# Homo sapiens SERPINF1 (Pigment epithelium-derived factor) (entries 1 to 207 of 623)

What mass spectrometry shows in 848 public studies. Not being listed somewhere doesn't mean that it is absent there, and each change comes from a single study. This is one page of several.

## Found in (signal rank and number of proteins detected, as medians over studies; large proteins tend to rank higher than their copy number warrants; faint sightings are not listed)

- aqueous humor: rank 8 of 700 (7 studies, 4 to 10)
- vitreous humor: rank 9 of 600 (4 studies, 6 to 16)
- intervertebral disc (Homo sapiens with Mycobacterium tuberculosis): rank 32 of 1400 (1 study)
- pancreatic β-like cell spheroids: rank 43 of 2400 (1 study)
- cerebrospinal fluid: rank 24 of 650 (33 studies, middle half 18 to 36)
- aortic valve: rank 71 of 3800 (1 study)
- amniotic fluid: rank 48 of 1700 (2 studies, 36 to 61)
- articular cartilage: rank 74 of 3800 (2 studies, 67 to 81)
- dentin: rank 14 of 120 (1 study)
- intervertebral disc: rank 54 of 1400 (1 study)
- tooth dentine: rank 20 of 120 (1 study)
- mitral valve: rank 94 of 1900 (2 studies, 86 to 100)
- pancreatic tumor stroma: rank 99 of 1900 (1 study)
- surgical drain fluid: rank 99 of 1700 (1 study)
- synovial membrane: rank 200 of 7000 (1 study)
- outer annulus fibrosus: rank 95 of 1500 (1 study)
- skull: rank 160 of 4200 (2 studies, 110 to 220)
- bile duct: rank 170 of 4600 (1 study)
- vertebral bone: rank 49 of 360 (1 study)
- pancreatic tumor: rank 200 of 5100 (4 studies, 120 to 310)
- mural thrombus: rank 120 of 1700 (1 study)
- jaw bone: rank 40 of 190 (1 study)
- carotid artery: rank 110 of 1200 (2 studies, 88 to 120)
- kidney perfusate: rank 54 of 310 (1 study)
- iPSC-derived retinal pigment epithelium: rank 280 of 7600 (1 study)
- seroma fluid: rank 47 of 210 (1 study)
- infrarenal aorta: rank 160 of 2300 (1 study)
- bronchoalveolar lavage fluid: rank 140 of 1800 (5 studies, 87 to 880)
- drain fluid: rank 130 of 1500 (1 study)
- follicular fluid: rank 86 of 590 (2 studies, 70 to 100)
- carotid atherosclerotic plaque: rank 200 of 3000 (2 studies, 190 to 200)
- bile: rank 160 of 2000 (2 studies, 150 to 180)
- articular cartilage superficial zone: rank 42 of 120 (1 study)
- anterior lens capsule: rank 280 of 5500 (1 study)
- thoracic aorta: rank 320 of 6800 (1 study)
- sonicate fluid: rank 170 of 1900 (2 studies, 120 to 220)
- synovial fluid: rank 76 of 310 (3 studies, 75 to 88)
- liver metastasis: rank 360 of 7000 (1 study)
- muscle-tendon tissue: rank 240 of 3000 (1 study)
- lymph node perfusate: rank 170 of 1500 (1 study)
- wound fluid: rank 130 of 750 (1 study)
- liver perfusate: rank 61 of 170 (1 study)
- sputum: rank 150 of 960 (5 studies, 120 to 1300)
- femoral artery: rank 290 of 3600 (1 study)
- pancreatic stroma: rank 220 of 2000 (1 study)
- cord blood plasma: rank 60 of 150 (1 study)
- left atrium: rank 360 of 5300 (1 study)
- dermal interstitial fluid: rank 180 of 1300 (1 study)
- uterosacral ligament: rank 150 of 870 (1 study)
- breast: rank 250 of 2300 (6 studies, 120 to 540)
- arterial media: rank 140 of 670 (1 study)
- articular cartilage middle zone: rank 56 of 110 (1 study)
- platelet-rich fibrin: rank 74 of 180 (1 study)
- blood plasma: rank 98 of 320 (73 studies, middle half 88 to 120)
- WI-38 cells: rank 280 of 2500 (1 study)
- mammary gland: rank 170 of 950 (1 study)
- cerebrospinal fluid (Homo sapiens with Streptococcus pneumoniae): rank 72 of 160 (1 study)
- blood serum: rank 100 of 320 (35 studies, middle half 83 to 110)
- blood: rank 160 of 760 (2 studies, 140 to 180)
- bronchoalveolar lavage fluid (Homo sapiens with Severe acute respiratory syndrome coronavirus 2): rank 160 of 720 (1 study)
- abdominal aorta: rank 150 of 600 (1 study)
- blood plasma (Homo sapiens with Severe acute respiratory syndrome coronavirus 2): rank 100 of 290 (1 study)
- uterine fluid: rank 300 of 2400 (1 study)
- exhaled breath condensate: rank 100 of 270 (1 study)
- choroid plexus organoids: rank 500 of 6300 (1 study)
- retinal pigment epithelium: rank 550 of 7100 (1 study)
- gingival crevicular fluid (Homo sapiens with microbial community): rank 320 of 2500 (1 study)
- dermis: rank 320 of 2300 (3 studies, 270 to 420)
- nasal secretions: rank 260 of 1400 (1 study)
- tear fluid: rank 320 of 2100 (8 studies, middle half 220 to 410)
- cartilage: rank 180 of 620 (1 study)
- gingiva: rank 270 of 1400 (1 study)
- skull bone marrow: rank 480 of 4300 (1 study)
- urinary bladder: rank 510 of 4600 (1 study)
- pleura: rank 580 of 5500 (1 study)
- exhaled breath condensate (Homo sapiens with Mycobacterium tuberculosis): rank 120 of 240 (1 study)
- dental pulp: rank 240 of 870 (1 study)
- seminal vesicle: rank 360 of 1800 (1 study)
- meninges: rank 450 of 2800 (2 studies, 280 to 620)
- lens: rank 270 of 980 (1 study)
- ovarian tumor: rank 730 of 7300 (3 studies, 570 to 1200)
- tear fluid and conjunctival cells: rank 280 of 1100 (1 study)
- fibroblastic foci: rank 390 of 2000 (2 studies, 280 to 500)
- inner limiting membrane: rank 230 of 670 (1 study)
- visceral adipose tissue: rank 420 of 2300 (3 studies, 360 to 540)
- coronary artery: rank 260 of 880 (1 study)
- anus: rank 450 of 2600 (1 study)
- ovary: rank 540 of 3600 (2 studies, 280 to 800)
- skin: rank 450 of 2400 (14 studies, middle half 290 to 620)
- melanoma tumor: rank 470 of 2700 (1 study)
- right atrium: rank 660 of 5200 (2 studies, 560 to 760)
- oral squamous cell carcinoma tissue: rank 380 of 1700 (1 study)
- amnion: rank 430 of 2100 (1 study)
- trigeminal ganglion: rank 450 of 2300 (1 study)
- lens capsule: rank 250 of 680 (2 studies, 170 to 320)
- pancreatic tumor epithelium: rank 540 of 3200 (1 study)
- nasal mucosa: rank 480 of 2400 (2 studies, 420 to 540)
- sural nerve: rank 300 of 920 (1 study)
- paraganglioma: rank 580 of 3500 (1 study)
- breast tumor: rank 550 of 3100 (8 studies, middle half 430 to 790)
- meningioma: rank 400 of 1600 (2 studies, 280 to 520)
- ovarian carcinoma: rank 680 of 4400 (1 study)
- olfactory mucosa: rank 590 of 3300 (1 study)
- skeletal muscle interstitial fluid: rank 200 of 380 (1 study)
- exocrine pancreas parenchyma: rank 540 of 2500 (1 study)
- intermediate monocytes: rank 700 of 4100 (1 study)
- lung: rank 640 of 3400 (9 studies, middle half 500 to 820)
- peripheral nerve: rank 230 of 450 (1 study)
- placenta barrier model: rank 950 of 7000 (1 study)
- tumor interstitial fluid: rank 430 of 1400 (2 studies, 210 to 640)
- iPSC-derived midbrain progenitor cells: rank 950 of 6700 (1 study)
- metastatic tumor: rank 530 of 2100 (1 study)
- subcutaneous adipose tissue: rank 650 of 3100 (4 studies, 470 to 1400)
- stem cell-derived cardiomyocyte aggregates: rank 740 of 4000 (1 study)
- urine: rank 430 of 1300 (10 studies, middle half 310 to 630)
- lung tumor: rank 830 of 4700 (5 studies, 530 to 1300)
- prostate: rank 610 of 2500 (4 studies, 370 to 3100)
- gingival crevicular fluid: rank 370 of 880 (1 study)
- kidney tubulointerstitium: rank 1000 of 6800 (1 study)
- lung adenocarcinoma: rank 870 of 4800 (2 studies, 740 to 1000)
- teratoma: rank 730 of 3400 (1 study)
- colon submucosa/wall: rank 690 of 3000 (1 study)
- breast milk: rank 270 of 460 (1 study)
- thyroid gland: rank 810 of 4000 (3 studies, 440 to 990)
- glomerulus: rank 550 of 1800 (5 studies, 410 to 1000)
- gingival fibroblasts (Homo sapiens with Human alphaherpesvirus 1): rank 920 of 5200 (1 study)
- vertebra: rank 1000 of 5700 (1 study)
- tumor: rank 1100 of 6200 (1 study)
- umbilical artery: rank 300 of 500 (1 study)
- pancreatic neuroendocrine neoplasm: rank 1100 of 7000 (1 study)
- kidney stone: rank 270 of 400 (1 study)
- pelvis: rank 1000 of 5400 (1 study)
- glomeruli: rank 880 of 3800 (2 studies, 400 to 1400)
- neural retina: rank 400 of 810 (1 study)
- middle temporal gyrus: rank 840 of 3200 (1 study)
- thrombus: rank 620 of 1800 (2 studies, 520 to 720)
- honeycomb cyst airway: rank 890 of 3500 (1 study)
- breast lobules: rank 450 of 900 (1 study)
- placenta: rank 610 of 1600 (3 studies, 300 to 1100)
- chorionic villi: rank 520 of 1100 (2 studies, 320 to 710)
- hepatocyte spheroids: rank 930 of 3700 (1 study)
- colorectal tumor: rank 980 of 4000 (5 studies, 760 to 1800)
- epiretinal membrane: rank 550 of 1200 (1 study)
- adrenal gland: rank 1300 of 6300 (3 studies, 1300 to 2400)
- colon: rank 1100 of 4300 (8 studies, middle half 750 to 1700)
- seminal plasma: rank 470 of 780 (1 study)
- melanoma: rank 1400 of 7300 (3 studies, 820 to 4600)
- sensorimotor cortex: rank 950 of 3200 (1 study)
- cultured adipocytes: rank 1300 of 6000 (1 study)
- oral squamous cell carcinoma: rank 1200 of 4600 (1 study)
- myocardium: rank 940 of 2800 (1 study)
- kidney: rank 990 of 3000 (8 studies, middle half 630 to 1100)
- left atrial appendage: rank 840 of 2200 (1 study)
- lymph node: rank 820 of 2000 (1 study)
- colon mucosa: rank 1100 of 3700 (4 studies, 730 to 1400)
- right atrial appendage: rank 1200 of 3900 (1 study)
- rectal cancer: rank 1200 of 4000 (1 study)
- left ventricle: rank 1300 of 5000 (5 studies, 900 to 2700)
- craniopharyngioma: rank 1100 of 3600 (1 study)
- saliva: rank 530 of 790 (3 studies, 510 to 550)
- thyroid: rank 860 of 2000 (2 studies, 770 to 950)
- kidney cortex: rank 1300 of 4600 (2 studies, 1200 to 1400)
- cerebral organoids: rank 1600 of 6800 (4 studies, 830 to 3600)
- esophagus: rank 1500 of 5800 (3 studies, 970 to 2300)
- dorsal subventricular zone: rank 540 of 770 (1 study)
- ACH-3P cells: rank 990 of 2600 (1 study)
- heart left ventricle: rank 1300 of 4300 (4 studies, 870 to 1500)
- glioblastoma tumor: rank 1100 of 3100 (1 study)
- head and neck squamous cell carcinoma tumor: rank 1900 of 9200 (1 study)
- right ventricle myocardium: rank 1000 of 2600 (1 study)
- semen: rank 700 of 1300 (2 studies, 470 to 920)
- decidua: rank 860 of 1900 (1 study)
- iPSC-derived astrocytes: rank 1600 of 6900 (2 studies, 1000 to 2300)
- germinal vesicle oocytes: rank 1600 of 6000 (1 study)
- nasal epithelium ALI culture: rank 1300 of 4300 (1 study)
- epithelium overlying fibroblastic foci: rank 1000 of 2500 (1 study)
- cardiac fibroblasts: rank 1300 of 3900 (1 study)
- kidney tubules: rank 1400 of 5000 (1 study)
- medulloblastoma: rank 1800 of 7700 (2 studies, 1300 to 2300)
- skeletal muscle fibers: rank 1000 of 2300 (4 studies, 590 to 1300)
- upper respiratory tract swabs (Homo sapiens with Severe acute respiratory syndrome coronavirus 2): rank 720 of 1200 (1 study)
- stratum corneum: rank 1300 of 3500 (1 study)
- LS174T cells: rank 1700 of 6000 (1 study)
- prefrontal cortex: rank 2000 of 8500 (1 study)
- midbrain organoids: rank 1700 of 6300 (1 study)
- mature scar: rank 830 of 1400 (1 study)
- epidermis of skin equivalent: rank 1300 of 3700 (1 study)
- adrenal medulla: rank 1100 of 2400 (1 study)
- type 2 skeletal muscle fibers: rank 990 of 1900 (1 study)
- skeletal muscle: rank 1100 of 2300 (14 studies, middle half 930 to 1200)
- vertebra bone marrow: rank 1700 of 5400 (1 study)
- SNU-387 cells: rank 1900 of 6300 (2 studies, 660 to 3100)
- heart: rank 1100 of 2000 (5 studies, 270 to 1600)
- type 1 skeletal muscle fibers: rank 1000 of 1900 (1 study)
- pancreas: rank 1900 of 6200 (3 studies, 1800 to 4300)
- left ventricle myocardium: rank 1300 of 2700 (2 studies, 1100 to 1500)
- adipocytes: rank 1400 of 3000 (1 study)
- glioblastoma: rank 2000 of 6400 (3 studies, 1300 to 4200)
- 2-cell embryo: rank 2000 of 6100 (1 study)
- cardiac microtissues: rank 1300 of 2800 (1 study)
- blood platelets: rank 1500 of 3700 (2 studies, 1100 to 1900)
- medulloblastoma tumor: rank 2300 of 8300 (1 study)
- iris: rank 1300 of 2800 (1 study)
- 3D bone model: rank 1500 of 3300 (1 study)
- dermal fibroblasts: rank 2000 of 5700 (4 studies, 1300 to 3400)
- lentoid bodies: rank 2500 of 8700 (1 study)
- gastric tumor stroma: rank 1000 of 1500 (1 study)